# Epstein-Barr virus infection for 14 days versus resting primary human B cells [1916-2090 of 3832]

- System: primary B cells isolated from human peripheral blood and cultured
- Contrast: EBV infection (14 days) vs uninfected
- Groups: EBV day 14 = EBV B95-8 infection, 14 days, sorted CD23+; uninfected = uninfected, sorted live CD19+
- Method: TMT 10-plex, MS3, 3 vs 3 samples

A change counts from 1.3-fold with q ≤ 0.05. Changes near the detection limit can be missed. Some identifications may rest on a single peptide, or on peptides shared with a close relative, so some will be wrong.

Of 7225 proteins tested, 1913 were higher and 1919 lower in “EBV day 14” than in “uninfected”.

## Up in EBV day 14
gene	protein	factor	replicates agreeing
PLCB3	1-phosphatidylinositol 4,5-bisphosphate phosphodiesterase beta-3	2-fold	3/3
BIRC2	Baculoviral IAP repeat-containing protein 2	2-fold	3/3
EMC8	ER membrane protein complex subunit 8	2-fold	3/3
HSP90AB1	Heat shock protein HSP 90-beta	2-fold	3/3
TSR1	Pre-rRNA-processing protein TSR1 homolog	2-fold	3/3
ABHD12	Lysophosphatidylserine lipase ABHD12	2-fold	3/3
STX17	Syntaxin-17	2-fold	3/3
DAPK3	Death-associated protein kinase 3	2-fold	3/3
NSA2	Ribosome biogenesis protein NSA2 homolog	2-fold	3/3
TBC1D2B	TBC1 domain family member 2B	2-fold	3/3
PDCD2L	Programmed cell death protein 2-like	2-fold	3/3
CRELD1	Protein disulfide isomerase CRELD1	2-fold	3/3
AGTPBP1	Cytosolic carboxypeptidase 1	2-fold	3/3
AHR	Aryl hydrocarbon receptor	2-fold	3/3
VAMP5	Vesicle-associated membrane protein 5	2-fold	2/2
ERO1A	ERO1-like protein alpha	2-fold	3/3
ZMAT3	Zinc finger matrin-type protein 3	2-fold	3/3
EHD4	EH domain-containing protein 4	2-fold	3/3
TPP2	Tripeptidyl-peptidase 2	2-fold	3/3
MTMR4	Phosphatidylinositol-3,5-bisphosphate 3-phosphatase MTMR4	2-fold	3/3
RARS1	Arginine--tRNA ligase, cytoplasmic	2-fold	3/3
GOSR1	Golgi SNAP receptor complex member 1	2-fold	3/3
C1GALT1C1	C1GALT1-specific chaperone 1	2-fold	3/3
MTHFD1	C-1-tetrahydrofolate synthase, cytoplasmic	2-fold	3/3
TEX2	Testis-expressed protein 2	2-fold	3/3
OAS3	2'-5'-oligoadenylate synthase 3	2-fold	3/3
RFC3	Replication factor C subunit 3	2-fold	3/3
KDM5B	Lysine-specific demethylase 5B	2-fold	3/3
CALU	Calumenin	2-fold	3/3
TIMM17B	Mitochondrial import inner membrane translocase subunit Tim17-B	2-fold	3/3
DNMT1	DNA (cytosine-5)-methyltransferase 1	2-fold	3/3
IFIH1	Interferon-induced helicase C domain-containing protein 1	2-fold	3/3
ERAL1	GTPase Era, mitochondrial	2-fold	3/3
TRMT10A	tRNA methyltransferase 10 homolog A	2-fold	3/3
SELENOS	Selenoprotein S	2-fold	3/3
TMEM126B	Complex I assembly factor TMEM126B, mitochondrial	2-fold	3/3
NDUFAF1	Complex I intermediate-associated protein 30, mitochondrial	2-fold	3/3
FER	Tyrosine-protein kinase Fer	2-fold	3/3
TFB2M	Dimethyladenosine transferase 2, mitochondrial	1.9-fold	3/3
STRAP	Serine-threonine kinase receptor-associated protein	1.9-fold	3/3
STX11	Syntaxin-11	1.9-fold	3/3
CLASP1	CLIP-associating protein 1	1.9-fold	3/3
ATG7	Ubiquitin-like modifier-activating enzyme ATG7	1.9-fold	3/3
ATXN2	Ataxin-2	1.9-fold	3/3
PARP9	Protein mono-ADP-ribosyltransferase PARP9	1.9-fold	3/3
GSTP1	Glutathione S-transferase P	1.9-fold	3/3
GMPS	GMP synthase [glutamine-hydrolyzing]	1.9-fold	3/3
COX17	Cytochrome c oxidase copper chaperone	1.9-fold	3/3
L2HGDH	L-2-hydroxyglutarate dehydrogenase, mitochondrial	1.9-fold	3/3
ARHGAP31	Rho GTPase-activating protein 31	1.9-fold	3/3
FAHD2B	Oxaloacetate tautomerase FAHD2B, mitochondrial	1.9-fold	3/3
UBAC1	Ubiquitin-associated domain-containing protein 1	1.9-fold	2/2
PPP1R14B	Protein phosphatase 1 regulatory subunit 14B	1.9-fold	3/3
SIRPA	Tyrosine-protein phosphatase non-receptor type substrate 1	1.9-fold	2/2
ETF1	Eukaryotic peptide chain release factor subunit 1	1.9-fold	3/3
MPZL1	Myelin protein zero-like protein 1	1.9-fold	3/3
SHQ1	Protein SHQ1 homolog	1.9-fold	3/3
PCBD1	Pterin-4-alpha-carbinolamine dehydratase	1.9-fold	3/3
RNF149	E3 ubiquitin-protein ligase RNF149	1.9-fold	3/3
LMAN1	Protein ERGIC-53	1.9-fold	3/3
PELO	Protein pelota homolog	1.9-fold	3/3
SMYD4	Protein-lysine N-methyltransferase SMYD4	1.9-fold	3/3
SUGT1	Protein SGT1 homolog	1.9-fold	3/3
ZNHIT6	Box C/D snoRNA protein 1	1.9-fold	3/3
MCAT	Malonyl-CoA-acyl carrier protein transacylase, mitochondrial	1.9-fold	3/3
PTP4A2	Protein tyrosine phosphatase type IVA 2	1.9-fold	2/2
ANAPC2	Anaphase-promoting complex subunit 2	1.9-fold	3/3
TNFSF4	Tumor necrosis factor ligand superfamily member 4	1.9-fold	3/3
HERC1	Probable E3 ubiquitin-protein ligase HERC1	1.9-fold	3/3
ECSIT	Evolutionarily conserved signaling intermediate in Toll pathway, mitochondrial	1.9-fold	3/3
MANF	Mesencephalic astrocyte-derived neurotrophic factor	1.9-fold	3/3
UBE4A	Ubiquitin conjugation factor E4 A	1.9-fold	3/3
ETNK1	Ethanolamine kinase 1	1.9-fold	3/3
SEL1L	Protein sel-1 homolog 1	1.9-fold	3/3
ZNF598	E3 ubiquitin-protein ligase ZNF598	1.9-fold	3/3
MRPS10	Small ribosomal subunit protein uS10m	1.9-fold	3/3
NOA1	Nitric oxide-associated protein 1	1.9-fold	3/3
ATAD3B	ATPase family AAA domain-containing protein 3B	1.9-fold	3/3
PARP4	Protein mono-ADP-ribosyltransferase PARP4	1.9-fold	3/3
MMAB	Corrinoid adenosyltransferase MMAB	1.9-fold	3/3
ZDHHC13	Palmitoyltransferase ZDHHC13	1.9-fold	3/3
ALDH2	Aldehyde dehydrogenase, mitochondrial	1.9-fold	3/3
COQ3	Ubiquinone biosynthesis O-methyltransferase, mitochondrial	1.9-fold	3/3
RTN4	Reticulon-4	1.9-fold	3/3
CTIF	CBP80/20-dependent translation initiation factor	1.9-fold	2/2
FASTKD5	FAST kinase domain-containing protein 5, mitochondrial	1.9-fold	3/3
CMIP	C-Maf-inducing protein	1.9-fold	3/3

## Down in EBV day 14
gene	protein name	factor	replicates agreeing
POGLUT1	Protein O-glucosyltransferase 1	1.8-fold	3/3
BCKDHB	2-oxoisovalerate dehydrogenase subunit beta, mitochondrial	1.8-fold	3/3
UBC	Polyubiquitin-C	1.8-fold	3/3
HCFC1	Host cell factor 1	1.8-fold	3/3
CRTC2	CREB-regulated transcription coactivator 2	1.8-fold	3/3
VPS8	Vacuolar protein sorting-associated protein 8 homolog	1.8-fold	3/3
PEF1	Peflin	1.8-fold	3/3
MAP3K3	Mitogen-activated protein kinase kinase kinase 3	1.8-fold	3/3
ARPC1B	Actin-related protein 2/3 complex subunit 1B	1.8-fold	3/3
TBC1D10A	TBC1 domain family member 10A	1.8-fold	3/3
SMAP	Small acidic protein	1.8-fold	3/3
PDHB	Pyruvate dehydrogenase E1 component subunit beta, mitochondrial	1.8-fold	3/3
RAPGEF1	Rap guanine nucleotide exchange factor 1	1.8-fold	3/3
HNRNPLL	Heterogeneous nuclear ribonucleoprotein L-like	1.8-fold	3/3
OMA1	Metalloendopeptidase OMA1, mitochondrial	1.8-fold	3/3
H6PD	GDH/6PGL endoplasmic bifunctional protein	1.8-fold	3/3
NSD3	Histone-lysine N-methyltransferase NSD3	1.8-fold	3/3
STK4	Serine/threonine-protein kinase 4	1.8-fold	3/3
NFATC1	Nuclear factor of activated T-cells, cytoplasmic 1	1.8-fold	3/3
VAV1	Proto-oncogene vav	1.8-fold	3/3
CBR1	Carbonyl reductase [NADPH] 1	1.8-fold	3/3
ACYP1	Acylphosphatase-1	1.8-fold	3/3
GFUS	GDP-L-fucose synthase	1.8-fold	3/3
HPS4	BLOC-3 complex member HPS4	1.8-fold	3/3
DEK	Protein DEK	1.8-fold	3/3
TBC1D17	TBC1 domain family member 17	1.8-fold	3/3
BRPF1	Peregrin	1.8-fold	3/3
TLR9	Toll-like receptor 9	1.8-fold	3/3
PRKCSH	Glucosidase 2 subunit beta	1.8-fold	3/3
AGPAT5	1-acyl-sn-glycerol-3-phosphate acyltransferase epsilon	1.8-fold	3/3
PDS5B	Sister chromatid cohesion protein PDS5 homolog B	1.8-fold	3/3
EP300	Histone acetyltransferase p300	1.8-fold	3/3
CPPED1	Serine/threonine-protein phosphatase CPPED1	1.8-fold	3/3
RHOT1	Mitochondrial Rho GTPase 1	1.8-fold	3/3
HCLS1	Hematopoietic lineage cell-specific protein	1.8-fold	3/3
YEATS4	YEATS domain-containing protein 4	1.8-fold	3/3
MAPRE2	Microtubule-associated protein RP/EB family member 2	1.8-fold	3/3
ADH5	Alcohol dehydrogenase class-3	1.8-fold	3/3
INO80	Chromatin-remodeling ATPase INO80	1.8-fold	3/3
PTPN23	Tyrosine-protein phosphatase non-receptor type 23	1.8-fold	3/3
IKZF3	Zinc finger protein Aiolos	1.8-fold	3/3
ARL8B	ADP-ribosylation factor-like protein 8B	1.8-fold	3/3
DTNBP1	Dysbindin	1.8-fold	3/3
ARHGAP15	Rho GTPase-activating protein 15	1.8-fold	3/3
ANKRD13A	Ankyrin repeat domain-containing protein 13A	1.8-fold	3/3
LSP1	Lymphocyte-specific protein 1	1.8-fold	3/3
TINF2	TERF1-interacting nuclear factor 2	1.8-fold	3/3
PIK3C2B	Phosphatidylinositol 4-phosphate 3-kinase C2 domain-containing subunit beta	1.8-fold	3/3
ADD1	Alpha-adducin	1.8-fold	3/3
WDFY4	WD repeat- and FYVE domain-containing protein 4	1.8-fold	3/3
SEMA4B	Semaphorin-4B	1.8-fold	3/3
GNPDA1	Glucosamine-6-phosphate deaminase 1	1.8-fold	3/3
ACTB	Actin, cytoplasmic 1	1.8-fold	3/3
PPOX	Protoporphyrinogen oxidase	1.8-fold	3/3
NCK1	SH2/SH3 adapter protein NCK1	1.8-fold	3/3
MTRFR	Mitochondrial translation release factor in rescue	1.8-fold	2/2
RBX1	E3 ubiquitin-protein ligase RBX1	1.8-fold	3/3
DMAP1	DNA methyltransferase 1-associated protein 1	1.8-fold	3/3
HS1BP3	HCLS1-binding protein 3	1.8-fold	3/3
ANXA4	Annexin A4	1.8-fold	3/3
CNN2	Calponin-2	1.8-fold	3/3
ARRB2	Beta-arrestin-2	1.8-fold	3/3
FAM76B	Protein FAM76B	1.8-fold	3/3
ARAF	Serine/threonine-protein kinase A-Raf	1.8-fold	3/3
TRAPPC4	Trafficking protein particle complex subunit 4	1.8-fold	3/3
ACBD7	Acyl-CoA-binding domain-containing protein 7	1.8-fold	2/2
PNKP	Bifunctional polynucleotide phosphatase/kinase	1.8-fold	3/3
UBXN6	UBX domain-containing protein 6	1.8-fold	3/3
EPC2	Enhancer of polycomb homolog 2	1.8-fold	3/3
ATXN1L	Ataxin-1-like	1.8-fold	3/3
TAGLN2	Transgelin-2	1.8-fold	3/3
UGP2	UTP--glucose-1-phosphate uridylyltransferase	1.8-fold	3/3
SIRT7	NAD-dependent protein deacetylase sirtuin-7	1.8-fold	3/3
HNRNPD	Heterogeneous nuclear ribonucleoprotein D0	1.8-fold	3/3
PHF2	Lysine-specific demethylase PHF2	1.8-fold	3/3
SGPL1	Sphingosine-1-phosphate lyase 1	1.8-fold	3/3
MYL12B	Myosin regulatory light chain 12B	1.8-fold	3/3
UTP23	rRNA-processing protein UTP23 homolog	1.8-fold	3/3
EEIG1	Early estrogen-induced gene 1 protein	1.8-fold	3/3
CZIB	CXXC motif containing zinc binding protein	1.8-fold	3/3
PTPN7	Tyrosine-protein phosphatase non-receptor type 7	1.8-fold	3/3
ZNF407	Zinc finger protein 407	1.8-fold	3/3
VASP	Vasodilator-stimulated phosphoprotein	1.8-fold	3/3
PIK3R1	Phosphatidylinositol 3-kinase regulatory subunit alpha	1.8-fold	3/3
XPC	DNA repair protein complementing XP-C cells	1.8-fold	3/3
MOGS	Mannosyl-oligosaccharide glucosidase	1.8-fold	3/3
SH3BP5	SH3 domain-binding protein 5	1.8-fold	3/3
RALB	Ras-related protein Ral-B	1.8-fold	3/3